# Chlorocebus sabaeus CLIP2 – CAP-Gly domain containing linker protein 2

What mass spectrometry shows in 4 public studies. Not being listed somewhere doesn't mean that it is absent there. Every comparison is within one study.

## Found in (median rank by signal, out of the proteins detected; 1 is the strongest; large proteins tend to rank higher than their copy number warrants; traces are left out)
Vero E6 cells | no. 2600 of 5100 (2 studies, 1400 to 3800)
Vero E6 cells (Chlorocebus sabaeus with Severe acute respiratory syndrome coronavirus 2) | no. 2800 of 4400 (3 studies, 1500 to 3500)
COS-7 cells | no. 4200 of 7900 (1 study)